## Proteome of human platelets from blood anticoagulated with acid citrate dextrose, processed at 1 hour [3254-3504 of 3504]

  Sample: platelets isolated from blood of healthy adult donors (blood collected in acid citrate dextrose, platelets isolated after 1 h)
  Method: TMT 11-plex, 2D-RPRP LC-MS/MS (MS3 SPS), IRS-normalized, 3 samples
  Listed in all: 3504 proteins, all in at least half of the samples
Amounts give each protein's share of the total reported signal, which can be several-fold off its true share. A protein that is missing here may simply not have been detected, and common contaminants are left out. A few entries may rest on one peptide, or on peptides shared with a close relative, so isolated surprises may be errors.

{"Gene": "MTPAP", "Name": "Poly(A) RNA polymerase, mitochondrial", "Amount (ppm)": 1.7}
{"Gene": "CFHR1", "Name": "Complement factor H-related protein 1", "Amount (ppm)": 1.7}
{"Gene": "PSD4", "Name": "PH and SEC7 domain-containing protein 4", "Amount (ppm)": 1.7}
{"Gene": "G3BP2", "Name": "Ras GTPase-activating protein-binding protein 2", "Amount (ppm)": 1.7}
{"Gene": "SMC3", "Name": "Structural maintenance of chromosomes protein 3", "Amount (ppm)": 1.7}
{"Gene": "CTNNB1", "Name": "Catenin beta-1", "Amount (ppm)": 1.7}
{"Gene": "BLTP1", "Name": "Bridge-like lipid transfer protein family member 1", "Amount (ppm)": 1.7}
{"Gene": "PHAF1", "Name": "Phagosome assembly factor 1", "Amount (ppm)": 1.7}
{"Gene": "ALDH1B1", "Name": "Aldehyde dehydrogenase X, mitochondrial", "Amount (ppm)": 1.7}
{"Gene": "PPP2R2D", "Name": "Serine/threonine-protein phosphatase 2A 55 kDa regulatory subunit B delta isoform", "Amount (ppm)": 1.7}
{"Gene": "TIAL1", "Name": "Nucleolysin TIAR", "Amount (ppm)": 1.7}
{"Gene": "H2BC12", "Name": "Histone H2B type 1-K", "Amount (ppm)": 1.7}
{"Gene": "OSBPL11", "Name": "Oxysterol-binding protein-related protein 11", "Amount (ppm)": 1.7}
{"Gene": "CNK3/IPCEF1", "Name": "CNK3/IPCEF1 fusion protein", "Amount (ppm)": 1.7}
{"Gene": "SERPINI1", "Name": "Neuroserpin", "Amount (ppm)": 1.7}
{"Gene": "SAA4", "Name": "Serum amyloid A-4 protein", "Amount (ppm)": 1.7}
{"Gene": "SLC33A1", "Name": "Acetyl-coenzyme A transporter 1", "Amount (ppm)": 1.7}
{"Gene": "MRPL49", "Name": "Large ribosomal subunit protein mL49", "Amount (ppm)": 1.7}
{"Gene": "BORCS5", "Name": "BLOC-1-related complex subunit 5", "Amount (ppm)": 1.6}
{"Gene": "FBXO4", "Name": "F-box only protein 4", "Amount (ppm)": 1.6}
{"Gene": "PRUNE2", "Name": "Protein prune homolog 2", "Amount (ppm)": 1.6}
{"Gene": "MAST3", "Name": "Microtubule-associated serine/threonine-protein kinase 3", "Amount (ppm)": 1.6}
{"Gene": "AKT3", "Name": "RAC-gamma serine/threonine-protein kinase", "Amount (ppm)": 1.6}
{"Gene": "CXCL5", "Name": "C-X-C motif chemokine 5", "Amount (ppm)": 1.6}
{"Gene": "IGHV1-18", "Name": "Immunoglobulin heavy variable 1-18", "Amount (ppm)": 1.6}
{"Gene": "HTRA2", "Name": "Serine protease HTRA2, mitochondrial", "Amount (ppm)": 1.6}
{"Gene": "FNTB", "Name": "Protein farnesyltransferase subunit beta", "Amount (ppm)": 1.6}
{"Gene": "ICA1", "Name": "Islet cell autoantigen 1", "Amount (ppm)": 1.5}
{"Gene": "MINDY2", "Name": "Ubiquitin carboxyl-terminal hydrolase MINDY-2", "Amount (ppm)": 1.5}
{"Gene": "IBA57", "Name": "Iron-sulfur cluster assembly factor IBA57, mitochondrial", "Amount (ppm)": 1.5}
{"Gene": "RALGAPA1", "Name": "Ral GTPase-activating protein subunit alpha-1", "Amount (ppm)": 1.5}
{"Gene": "LRSAM1", "Name": "E3 ubiquitin-protein ligase LRSAM1", "Amount (ppm)": 1.5}
{"Gene": "RHOB", "Name": "Rho-related GTP-binding protein RhoB", "Amount (ppm)": 1.5}
{"Gene": "ALG2", "Name": "Alpha-1,3/1,6-mannosyltransferase ALG2", "Amount (ppm)": 1.5}
{"Gene": "CCDC90B", "Name": "Coiled-coil domain-containing protein 90B, mitochondrial", "Amount (ppm)": 1.5}
{"Gene": "COL4A2", "Name": "Collagen alpha-2(IV) chain", "Amount (ppm)": 1.5}
{"Gene": "MRPL37", "Name": "Large ribosomal subunit protein mL37", "Amount (ppm)": 1.5}
{"Gene": "PGLYRP2", "Name": "N-acetylmuramoyl-L-alanine amidase", "Amount (ppm)": 1.5}
{"Gene": "CLPTM1", "Name": "Putative lipid scramblase CLPTM1", "Amount (ppm)": 1.5}
{"Gene": "UBE2L6", "Name": "Ubiquitin/ISG15-conjugating enzyme E2 L6", "Amount (ppm)": 1.5}
{"Gene": "MFN1", "Name": "Mitofusin-1", "Amount (ppm)": 1.5}
{"Gene": "SELENBP1", "Name": "Methanethiol oxidase", "Amount (ppm)": 1.5}
{"Gene": "GRK3", "Name": "G protein-coupled receptor kinase 3", "Amount (ppm)": 1.5}
{"Gene": "TECPR1", "Name": "Tectonin beta-propeller repeat-containing protein 1", "Amount (ppm)": 1.5}
{"Gene": "SMAD5", "Name": "Mothers against decapentaplegic homolog 5", "Amount (ppm)": 1.5}
{"Gene": "UBE2D1", "Name": "Ubiquitin-conjugating enzyme E2 D1", "Amount (ppm)": 1.5}
{"Gene": "OSBPL3", "Name": "Oxysterol-binding protein-related protein 3", "Amount (ppm)": 1.5}
{"Gene": "HARS2", "Name": "Histidine--tRNA ligase, mitochondrial", "Amount (ppm)": 1.5}
{"Gene": "GTDC1", "Name": "tRNA-queuosine alpha-mannosyltransferase", "Amount (ppm)": 1.5}
{"Gene": "ATXN2L", "Name": "Ataxin-2-like protein", "Amount (ppm)": 1.5}
{"Gene": "TOM1", "Name": "Target of Myb1 membrane trafficking protein", "Amount (ppm)": 1.4}
{"Gene": "FIP1L1", "Name": "Pre-mRNA 3'-end-processing factor FIP1", "Amount (ppm)": 1.4}
{"Gene": "ATP5MF", "Name": "ATP synthase F(0) complex subunit f, mitochondrial", "Amount (ppm)": 1.4}
{"Gene": "RIOK3", "Name": "Serine/threonine-protein kinase RIO3", "Amount (ppm)": 1.4}
{"Gene": "PTDSS2", "Name": "Phosphatidylserine synthase 2", "Amount (ppm)": 1.4}
{"Gene": "TRADD", "Name": "Tumor necrosis factor receptor type 1-associated DEATH domain protein", "Amount (ppm)": 1.4}
{"Gene": "LAMTOR5", "Name": "Ragulator complex protein LAMTOR5", "Amount (ppm)": 1.4}
{"Gene": "ACP6", "Name": "Lysophosphatidic acid phosphatase type 6", "Amount (ppm)": 1.4}
{"Gene": "PARVG", "Name": "Gamma-parvin", "Amount (ppm)": 1.4}
{"Gene": "NAA35", "Name": "N-alpha-acetyltransferase 35, NatC auxiliary subunit", "Amount (ppm)": 1.4}
{"Gene": "EVL", "Name": "Ena/VASP-like protein", "Amount (ppm)": 1.4}
{"Gene": "HSPA14", "Name": "Heat shock 70 kDa protein 14", "Amount (ppm)": 1.4}
{"Gene": "ATP7A", "Name": "Copper-transporting ATPase 1", "Amount (ppm)": 1.4}
{"Gene": "NES", "Name": "Nestin", "Amount (ppm)": 1.4}
{"Gene": "SLC30A1", "Name": "Proton-coupled zinc antiporter SLC30A1", "Amount (ppm)": 1.4}
{"Gene": "NRAS", "Name": "GTPase NRas", "Amount (ppm)": 1.4}
{"Gene": "RNASE2", "Name": "Non-secretory ribonuclease", "Amount (ppm)": 1.4}
{"Gene": "GSTM5", "Name": "Glutathione S-transferase Mu 5", "Amount (ppm)": 1.4}
{"Gene": "KPNA6", "Name": "Importin subunit alpha-7", "Amount (ppm)": 1.4}
{"Gene": "LPGAT1", "Name": "Acyl-CoA:lysophosphatidylglycerol acyltransferase 1", "Amount (ppm)": 1.4}
{"Gene": "TMEM41A", "Name": "Transmembrane protein 41A", "Amount (ppm)": 1.4}
{"Gene": "PIP4K2B", "Name": "Phosphatidylinositol 5-phosphate 4-kinase type-2 beta", "Amount (ppm)": 1.3}
{"Gene": "SDSL", "Name": "Serine dehydratase-like", "Amount (ppm)": 1.3}
{"Gene": "RETREG3", "Name": "Reticulophagy regulator 3", "Amount (ppm)": 1.3}
{"Gene": "LIN7C", "Name": "Protein lin-7 homolog C", "Amount (ppm)": 1.3}
{"Gene": "COG8", "Name": "Conserved oligomeric Golgi complex subunit 8", "Amount (ppm)": 1.3}
{"Gene": "RPS14", "Name": "Small ribosomal subunit protein uS11", "Amount (ppm)": 1.3}
{"Gene": "FCN1", "Name": "Ficolin-1", "Amount (ppm)": 1.3}
{"Gene": "ATP6AP2", "Name": "Renin receptor", "Amount (ppm)": 1.3}
{"Gene": "PTK7", "Name": "Inactive tyrosine-protein kinase 7", "Amount (ppm)": 1.3}
{"Gene": "APOBEC3F", "Name": "DNA dC->dU-editing enzyme APOBEC-3F", "Amount (ppm)": 1.3}
{"Gene": "GFOD1", "Name": "Glucose-fructose oxidoreductase domain-containing protein 1", "Amount (ppm)": 1.3}
{"Gene": "SEPHS1", "Name": "Selenide, water dikinase 1", "Amount (ppm)": 1.3}
{"Gene": "CD58", "Name": "Lymphocyte function-associated antigen 3", "Amount (ppm)": 1.3}
{"Gene": "CRACR2A", "Name": "EF-hand calcium-binding domain-containing protein 4B", "Amount (ppm)": 1.3}
{"Gene": "SIGMAR1", "Name": "Sigma non-opioid intracellular receptor 1", "Amount (ppm)": 1.3}
{"Gene": "FHIT", "Name": "Bis(5'-adenosyl)-triphosphatase", "Amount (ppm)": 1.3}
{"Gene": "GPX3", "Name": "Glutathione peroxidase 3", "Amount (ppm)": 1.2}
{"Gene": "OGFRL1", "Name": "Opioid growth factor receptor-like protein 1", "Amount (ppm)": 1.2}
{"Gene": "YIF1B", "Name": "Protein YIF1B", "Amount (ppm)": 1.2}
{"Gene": "SARS2", "Name": "Serine--tRNA ligase, mitochondrial", "Amount (ppm)": 1.2}
{"Gene": "ENPP7", "Name": "Ectonucleotide pyrophosphatase/phosphodiesterase family member 7", "Amount (ppm)": 1.2}
{"Gene": "DDX17", "Name": "Probable ATP-dependent RNA helicase DDX17", "Amount (ppm)": 1.2}
{"Gene": "TSFM", "Name": "Elongation factor Ts, mitochondrial", "Amount (ppm)": 1.2}
{"Gene": "LSM1", "Name": "U6 snRNA-associated Sm-like protein LSm1", "Amount (ppm)": 1.2}
{"Gene": "WASF1", "Name": "Actin-binding protein WASF1", "Amount (ppm)": 1.2}
{"Gene": "AVEN", "Name": "Cell death regulator Aven", "Amount (ppm)": 1.2}
{"Gene": "FBLN1", "Name": "Fibulin-1", "Amount (ppm)": 1.2}
{"Gene": "ABAT", "Name": "4-aminobutyrate aminotransferase, mitochondrial", "Amount (ppm)": 1.2}
{"Gene": "MYO1F", "Name": "Unconventional myosin-If", "Amount (ppm)": 1.2}
{"Gene": "ZNF608", "Name": "Zinc finger protein 608", "Amount (ppm)": 1.2}
{"Gene": "MCCC1", "Name": "Methylcrotonoyl-CoA carboxylase subunit alpha, mitochondrial", "Amount (ppm)": 1.2}
{"Gene": "CBX3", "Name": "Chromobox protein homolog 3", "Amount (ppm)": 1.2}
{"Gene": "TMEM104", "Name": "Transmembrane protein 104", "Amount (ppm)": 1.2}
{"Gene": "GAN", "Name": "Gigaxonin", "Amount (ppm)": 1.2}
{"Gene": "ARL6", "Name": "ADP-ribosylation factor-like protein 6", "Amount (ppm)": 1.2}
{"Gene": "PIP4K2C", "Name": "Phosphatidylinositol 5-phosphate 4-kinase type-2 gamma", "Amount (ppm)": 1.2}
{"Gene": "MRPL18", "Name": "Large ribosomal subunit protein uL18m", "Amount (ppm)": 1.2}
{"Gene": "METTL26", "Name": "Methyltransferase-like 26", "Amount (ppm)": 1.1}
{"Gene": "PAXX", "Name": "Protein PAXX", "Amount (ppm)": 1.1}
{"Gene": "BRK1", "Name": "Protein BRICK1", "Amount (ppm)": 1.1}
{"Gene": "HNRNPD", "Name": "Heterogeneous nuclear ribonucleoprotein D0", "Amount (ppm)": 1.1}
{"Gene": "CNBP", "Name": "CCHC-type zinc finger nucleic acid binding protein", "Amount (ppm)": 1.1}
{"Gene": "CYB5R4", "Name": "Cytochrome b5 reductase 4", "Amount (ppm)": 1.1}
{"Gene": "UNC119B", "Name": "Protein unc-119 homolog B", "Amount (ppm)": 1.1}
{"Gene": "SEPHS2", "Name": "Selenide, water dikinase 2", "Amount (ppm)": 1.1}
{"Gene": "UBQLN4", "Name": "Ubiquilin-4", "Amount (ppm)": 1.1}
{"Gene": "CDC23", "Name": "Cell division cycle protein 23 homolog", "Amount (ppm)": 1.1}
{"Gene": "SMC2", "Name": "Structural maintenance of chromosomes protein 2", "Amount (ppm)": 1.1}
{"Gene": "CDH6", "Name": "Cadherin-6", "Amount (ppm)": 1.1}
{"Gene": "TMEM11", "Name": "Transmembrane protein 11, mitochondrial", "Amount (ppm)": 1.1}
{"Gene": "ISLR", "Name": "Immunoglobulin superfamily containing leucine-rich repeat protein", "Amount (ppm)": 1.1}
{"Gene": "PPT1", "Name": "Palmitoyl-protein thioesterase 1", "Amount (ppm)": 1.1}
{"Gene": "CDC42SE2", "Name": "CDC42 small effector protein 2", "Amount (ppm)": 1.1}
{"Gene": "ABHD5", "Name": "1-acylglycerol-3-phosphate O-acyltransferase ABHD5", "Amount (ppm)": 1.1}
{"Gene": "CPXM1", "Name": "Probable carboxypeptidase X1", "Amount (ppm)": 1.1}
{"Gene": "MRPL13", "Name": "Large ribosomal subunit protein uL13m", "Amount (ppm)": 1}
{"Gene": "MRPL38", "Name": "Large ribosomal subunit protein mL38", "Amount (ppm)": 1}
{"Gene": "SNX27", "Name": "Sorting nexin-27", "Amount (ppm)": 1}
{"Gene": "GDPD1", "Name": "Lysophospholipase D GDPD1", "Amount (ppm)": 1}
{"Gene": "PLD3", "Name": "5'-3' exonuclease PLD3", "Amount (ppm)": 1}
{"Gene": "BRAP", "Name": "BRCA1-associated protein", "Amount (ppm)": 1}
{"Gene": "TJAP1", "Name": "Tight junction-associated protein 1", "Amount (ppm)": 1}
{"Gene": "OLFML2A", "Name": "Olfactomedin-like protein 2A", "Amount (ppm)": 0.99}
{"Gene": "TSPAN18", "Name": "Tetraspanin-18", "Amount (ppm)": 0.98}
{"Gene": "TRAPPC1", "Name": "Trafficking protein particle complex subunit 1", "Amount (ppm)": 0.98}
{"Gene": "SIRT5", "Name": "NAD-dependent protein deacylase sirtuin-5, mitochondrial", "Amount (ppm)": 0.98}
{"Gene": "MAP3K4", "Name": "Mitogen-activated protein kinase kinase kinase 4", "Amount (ppm)": 0.97}
{"Gene": "RCHY1", "Name": "RING finger and CHY zinc finger domain-containing protein 1", "Amount (ppm)": 0.97}
{"Gene": "TRIP11", "Name": "Thyroid receptor-interacting protein 11", "Amount (ppm)": 0.96}
{"Gene": "GPR89A", "Name": "Golgi pH regulator A", "Amount (ppm)": 0.95}
{"Gene": "AGPAT4", "Name": "1-acyl-sn-glycerol-3-phosphate acyltransferase delta", "Amount (ppm)": 0.94}
{"Gene": "NEDD4L", "Name": "E3 ubiquitin-protein ligase NEDD4-like", "Amount (ppm)": 0.93}
{"Gene": "DRG1", "Name": "Developmentally-regulated GTP-binding protein 1", "Amount (ppm)": 0.92}
{"Gene": "PARL", "Name": "Presenilin-associated rhomboid-like protein, mitochondrial", "Amount (ppm)": 0.92}
{"Gene": "RHAG", "Name": "Ammonium transporter Rh type A", "Amount (ppm)": 0.91}
{"Gene": "SYNJ2BP", "Name": "Synaptojanin-2-binding protein", "Amount (ppm)": 0.91}
{"Gene": "SPHK1", "Name": "Sphingosine kinase 1", "Amount (ppm)": 0.9}
{"Gene": "MIOS", "Name": "GATOR2 complex protein MIOS", "Amount (ppm)": 0.9}
{"Gene": "PDHX", "Name": "Pyruvate dehydrogenase protein X component, mitochondrial", "Amount (ppm)": 0.9}
{"Gene": "UBAC1", "Name": "Ubiquitin-associated domain-containing protein 1", "Amount (ppm)": 0.9}
{"Gene": "TMEM9B", "Name": "Transmembrane protein 9B", "Amount (ppm)": 0.9}
{"Gene": "HNRNPA0", "Name": "Heterogeneous nuclear ribonucleoprotein A0", "Amount (ppm)": 0.88}
{"Gene": "ARRDC1", "Name": "Arrestin domain-containing protein 1", "Amount (ppm)": 0.88}
{"Gene": "EGFL7", "Name": "Epidermal growth factor-like protein 7", "Amount (ppm)": 0.87}
{"Gene": "NUDT16L1", "Name": "Tudor-interacting repair regulator protein", "Amount (ppm)": 0.87}
{"Gene": "GM2A", "Name": "Ganglioside GM2 activator", "Amount (ppm)": 0.86}
{"Gene": "BIRC3", "Name": "Baculoviral IAP repeat-containing protein 3", "Amount (ppm)": 0.86}
{"Gene": "GBP4", "Name": "Guanylate-binding protein 4", "Amount (ppm)": 0.86}
{"Gene": "SUSD3", "Name": "Sushi domain-containing protein 3", "Amount (ppm)": 0.85}
{"Gene": "SPRYD3", "Name": "SPRY domain-containing protein 3", "Amount (ppm)": 0.84}
{"Gene": "BCKDK", "Name": "Branched-chain alpha-ketoacid dehydrogenase kinase", "Amount (ppm)": 0.84}
{"Gene": "TP53RK", "Name": "EKC/KEOPS complex subunit TP53RK", "Amount (ppm)": 0.84}
{"Gene": "TRAF7", "Name": "E3 ubiquitin-protein ligase TRAF7", "Amount (ppm)": 0.84}
{"Gene": "IGHV3OR16-12", "Name": "IGv domain-containing protein", "Amount (ppm)": 0.83}
{"Gene": "MRPL19", "Name": "Large ribosomal subunit protein bL19m", "Amount (ppm)": 0.82}
{"Gene": "PPP2R5C", "Name": "Serine/threonine-protein phosphatase 2A 56 kDa regulatory subunit gamma isoform", "Amount (ppm)": 0.82}
{"Gene": "NFX1", "Name": "Transcriptional repressor NF-X1", "Amount (ppm)": 0.81}
{"Gene": "CETP", "Name": "Cholesteryl ester transfer protein", "Amount (ppm)": 0.8}
{"Gene": "ACOX3", "Name": "Peroxisomal acyl-coenzyme A oxidase 3", "Amount (ppm)": 0.79}
{"Gene": "FRY", "Name": "Protein furry homolog", "Amount (ppm)": 0.78}
{"Gene": "AP4M1", "Name": "AP-4 complex subunit mu-1", "Amount (ppm)": 0.78}
{"Gene": "FXR1", "Name": "RNA-binding protein FXR1", "Amount (ppm)": 0.77}
{"Gene": "PPP4R1", "Name": "Serine/threonine-protein phosphatase 4 regulatory subunit 1", "Amount (ppm)": 0.77}
{"Gene": "ZSWIM8", "Name": "Zinc finger SWIM domain-containing protein 8", "Amount (ppm)": 0.77}
{"Gene": "GNB3", "Name": "Guanine nucleotide-binding protein G(I)/G(S)/G(T) subunit beta-3", "Amount (ppm)": 0.77}
{"Gene": "ELMO2", "Name": "Engulfment and cell motility protein 2", "Amount (ppm)": 0.77}
{"Gene": "LAT2", "Name": "Linker for activation of T-cells family member 2", "Amount (ppm)": 0.75}
{"Gene": "LCN2", "Name": "Neutrophil gelatinase-associated lipocalin", "Amount (ppm)": 0.75}
{"Gene": "MRE11", "Name": "Double-strand break repair protein MRE11", "Amount (ppm)": 0.74}
{"Gene": "MCM3AP", "Name": "Germinal-center associated nuclear protein", "Amount (ppm)": 0.74}
{"Gene": "MAST1", "Name": "Microtubule-associated serine/threonine-protein kinase 1", "Amount (ppm)": 0.74}
{"Gene": "ZFYVE19", "Name": "Abscission/NoCut checkpoint regulator", "Amount (ppm)": 0.73}
{"Gene": "ACSF2", "Name": "Medium-chain acyl-CoA ligase ACSF2, mitochondrial", "Amount (ppm)": 0.72}
{"Gene": "FAM120B", "Name": "Constitutive coactivator of peroxisome proliferator-activated receptor gamma", "Amount (ppm)": 0.71}
{"Gene": "LDLR", "Name": "Low-density lipoprotein receptor", "Amount (ppm)": 0.71}
{"Gene": "BLK", "Name": "Tyrosine-protein kinase Blk", "Amount (ppm)": 0.7}
{"Gene": "TK2", "Name": "Thymidine kinase 2, mitochondrial", "Amount (ppm)": 0.7}
{"Gene": "TFCP2", "Name": "Alpha-globin transcription factor CP2", "Amount (ppm)": 0.7}
{"Gene": "NCALD", "Name": "Neurocalcin-delta", "Amount (ppm)": 0.68}
{"Gene": "VAMP3", "Name": "Vesicle-associated membrane protein 3", "Amount (ppm)": 0.67}
{"Gene": "AIDA", "Name": "Axin interactor, dorsalization-associated protein", "Amount (ppm)": 0.67}
{"Gene": "DEF6", "Name": "Differentially expressed in FDCP 6 homolog", "Amount (ppm)": 0.65}
{"Gene": "ELP5", "Name": "Elongator complex protein 5", "Amount (ppm)": 0.65}
{"Gene": "RAB9B", "Name": "Ras-related protein Rab-9B", "Amount (ppm)": 0.64}
{"Gene": "ITGB1BP2", "Name": "Integrin beta-1-binding protein 2", "Amount (ppm)": 0.63}
{"Gene": "NRBF2", "Name": "Nuclear receptor-binding factor 2", "Amount (ppm)": 0.62}
{"Gene": "RBM3", "Name": "RNA-binding protein 3", "Amount (ppm)": 0.61}
{"Gene": "HS2ST1", "Name": "Heparan sulfate 2-O-sulfotransferase 1", "Amount (ppm)": 0.6}
{"Gene": "TMEM222", "Name": "Transmembrane protein 222", "Amount (ppm)": 0.59}
{"Gene": "ATPAF1", "Name": "ATP synthase mitochondrial F1 complex assembly factor 1", "Amount (ppm)": 0.59}
{"Gene": "SERPINA4", "Name": "Kallistatin", "Amount (ppm)": 0.58}
{"Gene": "CNOT11", "Name": "CCR4-NOT transcription complex subunit 11", "Amount (ppm)": 0.58}
{"Gene": "GRTP1", "Name": "Growth hormone-regulated TBC protein 1", "Amount (ppm)": 0.57}
{"Gene": "TMEM97", "Name": "Sigma intracellular receptor 2", "Amount (ppm)": 0.57}
{"Gene": "DNASE1L1", "Name": "Deoxyribonuclease-1-like 1", "Amount (ppm)": 0.57}
{"Gene": "DECR2", "Name": "Peroxisomal 2,4-dienoyl-CoA reductase [(3E)-enoyl-CoA-producing]", "Amount (ppm)": 0.57}
{"Gene": "AAK1", "Name": "AP2-associated protein kinase 1", "Amount (ppm)": 0.56}
{"Gene": "SEL1L", "Name": "Protein sel-1 homolog 1", "Amount (ppm)": 0.55}
{"Gene": "P4HA1", "Name": "Prolyl 4-hydroxylase subunit alpha-1", "Amount (ppm)": 0.55}
{"Gene": "NPL", "Name": "N-acetylneuraminate lyase", "Amount (ppm)": 0.55}
{"Gene": "FXR2", "Name": "RNA-binding protein FXR2", "Amount (ppm)": 0.54}
{"Gene": "UFSP2", "Name": "Ufm1-specific protease 2", "Amount (ppm)": 0.54}
{"Gene": "NAGA", "Name": "Alpha-N-acetylgalactosaminidase", "Amount (ppm)": 0.53}
{"Gene": "KIDINS220", "Name": "Kinase D-interacting substrate of 220 kDa", "Amount (ppm)": 0.53}
{"Gene": "OVCA2", "Name": "Esterase OVCA2", "Amount (ppm)": 0.52}
{"Gene": "RNASEH2A", "Name": "Ribonuclease H2 subunit A", "Amount (ppm)": 0.52}
{"Gene": "PAN3", "Name": "PAN2-PAN3 deadenylation complex subunit PAN3", "Amount (ppm)": 0.51}
{"Gene": "WDR45B", "Name": "WD repeat domain phosphoinositide-interacting protein 3", "Amount (ppm)": 0.51}
{"Gene": "PNPLA8", "Name": "Calcium-independent phospholipase A2-gamma", "Amount (ppm)": 0.51}
{"Gene": "OSBPL6", "Name": "Oxysterol-binding protein-related protein 6", "Amount (ppm)": 0.5}
{"Gene": "MVB12B", "Name": "Multivesicular body subunit 12B", "Amount (ppm)": 0.49}
{"Gene": "TBC1D25", "Name": "TBC1 domain family member 25", "Amount (ppm)": 0.48}
{"Gene": "CBLB", "Name": "E3 ubiquitin-protein ligase CBL-B", "Amount (ppm)": 0.47}
{"Gene": "GBP2", "Name": "Guanylate-binding protein 2", "Amount (ppm)": 0.47}
{"Gene": "TRAPPC14", "Name": "Trafficking protein particle complex subunit 14", "Amount (ppm)": 0.47}
{"Gene": "SDR39U1", "Name": "Epimerase family protein SDR39U1", "Amount (ppm)": 0.47}
{"Gene": "IGHV3-9", "Name": "Immunoglobulin heavy variable 3-9", "Amount (ppm)": 0.47}
{"Gene": "TRIM56", "Name": "E3 ubiquitin-protein ligase TRIM56", "Amount (ppm)": 0.46}
{"Gene": "PDK2", "Name": "[Pyruvate dehydrogenase (acetyl-transferring)] kinase isozyme 2, mitochondrial", "Amount (ppm)": 0.45}
{"Gene": "SPRY2", "Name": "Protein sprouty homolog 2", "Amount (ppm)": 0.45}
{"Gene": "HNRNPR", "Name": "Heterogeneous nuclear ribonucleoprotein R", "Amount (ppm)": 0.44}
{"Gene": "ULK4", "Name": "Serine/threonine-protein kinase ULK4", "Amount (ppm)": 0.42}
{"Gene": "MACROD1", "Name": "ADP-ribose glycohydrolase MACROD1", "Amount (ppm)": 0.4}
{"Gene": "RPS9", "Name": "Small ribosomal subunit protein uS4", "Amount (ppm)": 0.39}
{"Gene": "SMAD1", "Name": "Mothers against decapentaplegic homolog 1", "Amount (ppm)": 0.37}
{"Gene": "SDCBP", "Name": "Syntenin-1", "Amount (ppm)": 0.37}
{"Gene": "UBQLN2", "Name": "Ubiquilin-2", "Amount (ppm)": 0.33}
{"Gene": "MROH1", "Name": "Maestro heat-like repeat-containing protein family member 1", "Amount (ppm)": 0.33}
{"Gene": "MTX1", "Name": "Metaxin-1", "Amount (ppm)": 0.33}
{"Gene": "CLEC3B", "Name": "Tetranectin", "Amount (ppm)": 0.29}
{"Gene": "MT-ND1", "Name": "NADH-ubiquinone oxidoreductase chain 1", "Amount (ppm)": 0.28}
{"Gene": "VMA22", "Name": "Vacuolar ATPase assembly protein VMA22", "Amount (ppm)": 0.25}
{"Gene": "DST", "Name": "Dystonin", "Amount (ppm)": 0.25}
{"Gene": "POR", "Name": "NADPH--cytochrome P450 reductase", "Amount (ppm)": 0.25}
{"Gene": "CPSF2", "Name": "Cleavage and polyadenylation specificity factor subunit 2", "Amount (ppm)": 0.25}
{"Gene": "KCNH2", "Name": "Voltage-gated inwardly rectifying potassium channel KCNH2", "Amount (ppm)": 0.23}
{"Gene": "PRMT3", "Name": "Protein arginine N-methyltransferase 3", "Amount (ppm)": 0.23}
{"Gene": "TMEM87A", "Name": "Transmembrane protein 87A", "Amount (ppm)": 0.2}
{"Gene": "VAMP2", "Name": "Vesicle-associated membrane protein 2", "Amount (ppm)": 0.16}
{"Gene": "H2AC4", "Name": "Histone H2A type 1-B/E", "Amount (ppm)": 0.15}